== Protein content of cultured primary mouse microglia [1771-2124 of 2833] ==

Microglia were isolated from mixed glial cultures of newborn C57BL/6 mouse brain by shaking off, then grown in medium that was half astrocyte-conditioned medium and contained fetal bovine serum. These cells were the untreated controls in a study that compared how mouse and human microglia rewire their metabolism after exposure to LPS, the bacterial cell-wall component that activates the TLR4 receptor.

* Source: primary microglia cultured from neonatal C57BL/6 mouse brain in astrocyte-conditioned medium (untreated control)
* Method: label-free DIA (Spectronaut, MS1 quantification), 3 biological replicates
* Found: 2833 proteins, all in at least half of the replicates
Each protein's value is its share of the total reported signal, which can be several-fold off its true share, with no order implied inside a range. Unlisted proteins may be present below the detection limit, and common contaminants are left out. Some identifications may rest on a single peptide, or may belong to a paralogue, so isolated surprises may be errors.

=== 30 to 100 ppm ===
* Aak1/Bmp2k
* Abat
* Abcb7
* Abce1
* Abi1
* Acin1
* Acot8
* Adss2
* Agk
* Agpat4
* Agps
* Aimp2
* Ak1
* Akr1e2
* Akr7a2
* Aldh7a1
* Ank2
* Ano10
* Anxa11
* Aoah
* Arfgef1
* Arfgef2
* Arhgap45
* Arhgdib
* Arhgef1
* Arhgef17
* Arl11
* Arpc5l
* Asns
* Atp11a/Atp11c
* Atp1a3
* Atp1b1
* Atp6ap1
* Atp7a
* Atxn2l
* Bckdhb
* Bpnt1
* Btk
* C3ar1
* Cacybp
* Camk1
* Card19
* Casp8
* Ccar1
* Ccs
* Cd69
* Cdk5rap3
* Cdk6
* Chchd2
* Chordc1
* Chp1
* Ckap5
* Clcc1
* Clpx
* Clybl
* Commd9
* Cope
* Cops3
* Cops5
* Cops7a
* Cox15
* Cpd
* Cpne1
* Cpsf7
* Cr1l
* Cryzl1
* Ctnnb1
* Ctps2
* Ctso
* Cul5
* Dbi
* Ddx19a
* Degs1
* Dek
* Dgat1
* Dnaja2
* Dnajb4
* Dnajc11
* Dynll1
* Eci2
* Ecpas
* Edc4
* Eif1/Eif1b
* Eif2a
* Eif4g2
* Eif5
* Eif5b
* Evi2b
* Evl
* Exoc5
* Fabp4
* FAM120A
* Fam3c
* Fcgrt
* Fdps
* Fhl1
* Fhod1
* Fkbp4
* Fnbp1
* Fnta
* Fyb1
* G3bp1
* Gak
* Galk1
* Gfer
* Gid8
* Glipr2
* Gmps
* Golga2
* Golga5
* Gpld1
* Gpnmb
* Gsk3b
* H1-0
* H6pd
* Hccs
* Hcfc1
* Hck
* Hgfac
* Hint2
* Hook3
* Hp1bp3
* Hpse
* Hsdl2
* Hspb1
* Htt
* Ids
* Ifit1
* Ifit2
* Ilf2
* Ilk
* Ipo7
* Irf5
* Isoc2b
* Itm2b
* Jup
* Kdm1a
* Klc4
* Kras
* Krt8
* Ktn1
* Ldah
* Lims1
* Lin7c
* Lrrc47
* Lrrc8a
* Ly86
* Lyz1
* Map4
* Mapkapk2/Mapkapk3
* Mcat
* Me1
* Mfge8
* Mgat2
* Mmp14
* Mon2
* Mospd2
* Mpc2
* Mri1
* Mrpl13
* Mrpl2
* Mrpl40
* Mrpl45
* Mrps24
* Mrps30
* Mrps5
* Mtco1
* Mthfd1l
* Mtnd4
* Mtpap
* Mtpn
* Myadm
* Myh10
* Nadk
* Nans
* Ncam1
* Ncf1
* Ndufa12
* Ndufa2
* Ndufb10
* Ndufb4
* Nedd4
* Nek7
* Nfic/Nfix/Nfib/…
* Nfu1
* Nit2
* Nlrp3
* Nnt
* Npepl1
* Nptn
* Nrbp1
* Nrp2
* Nsun2
* Nudt21
* Nudt9
* Numa1
* Nup214
* Nup43
* Nup54
* Nup98
* Osbp
* Oxa1l
* Oxsr1
* Ig kappa chain V-II region 26-10 (P01631)
* P2rx7
* Pacc1
* Pafah1b2
* Paip1
* Paox
* Parvb
* Pdcd10
* Pdcl3
* Pex14
* Pfas
* Pfkp
* Pgghg
* Pgp
* Pik3ap1
* Pik3r1
* Pkn1
* Plcg2
* Plod1
* Pmm2
* Pnkp
* Pofut2
* Poglut1
* Ppm1a
* Ppp1r18
* Ppp1r9b
* Ppp6c
* Ppt2
* Pramel7
* Prkaa1
* Prkar2a
* Prpf31
* Prpf6
* Prxl2a
* Ptgr1
* Ptpn23
* Rab29
* Raly
* Ranbp2
* Rbm25
* Rbmxl1/Rbmx
* Rcn1
* Reep3
* Rock2
* Rp2
* Rpl36a
* Rps27
* Rrp12
* Rufy3
* Rusf1
* S100a10
* Safb
* Scamp1
* Scamp3
* Scfd1
* Sec11c
* Sel1l
* Serinc1
* Serpinh1
* Sf3a3
* Sh3bgrl2
* Sh3bp1
* Sh3pxd2b
* Slc12a2
* Slc15a3
* Slc15a4
* Slc1a3
* Slc25a45
* Slc2a6
* Slc46a1
* Slc7a5
* Slk
* Smap2
* Snrnp200
* Snx4
* Snx9
* Sorbs2
* Spryd4
* Sptlc1
* Srpra
* Srprb
* Srsf4
* Srsf9
* Stab1
* Stard3
* Stat2
* Stim1
* Stk4
* Stoml2
* Strn4
* Stx12
* Stx18
* Stx3
* Stxbp5
* Supt16h
* Syne1
* Taco1
* Tagln
* Taok3
* Tbc1d15
* Tbc1d22a
* Tbc1d9b
* Tbcd
* Tbl2
* Tfam
* Thop1
* Thrap3
* Thumpd3
* Tjp2
* Tmed2
* Tmed3
* Tmem106a
* Tmem120a
* Tmem214
* Tmlhe
* Tmod3
* Tnfaip2
* Tnfaip8
* Tollip
* Tor1b
* Trabd
* Trappc12
* Trim25
* Trnt1
* Ttll12
* Ttyh2
* Tubb6
* Uba5
* Ubxn4
* Ufl1
* Ufsp2
* Unc119b/Unc119
* Upf1
* Uprt
* Usp39
* Usp7
* Usp8
* Vasp
* Vps41
* Wasf2
* Washc1
* Wdr37
* Wdr7
* Wdr77
* Wipf1
* Xdh
* Xrn2
* Yif1b
* Ykt6
* Yme1l1
* Ythdf3/Ythdf2